== Zea mays ZEAMMB73_Zm00001d017639 (Chitinase 1) [A0A1D6HG33] ==

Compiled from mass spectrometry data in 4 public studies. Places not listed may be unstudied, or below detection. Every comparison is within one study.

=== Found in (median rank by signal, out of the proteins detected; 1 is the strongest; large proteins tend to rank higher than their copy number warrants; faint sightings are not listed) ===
  leaf: rank 680 of 1700 (1 study)
  root (Zea mays with Herbaspirillum seropedicae): rank 620 of 1000 (1 study)
  root: rank 880 of 1600 (2 studies, 660 to 1100)

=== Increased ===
  leaves of drought-tolerant popcorn inbred line L71 (Zea mays var. everta) | water stress vs well-watered | quantified only in tolerant stressed (n=3)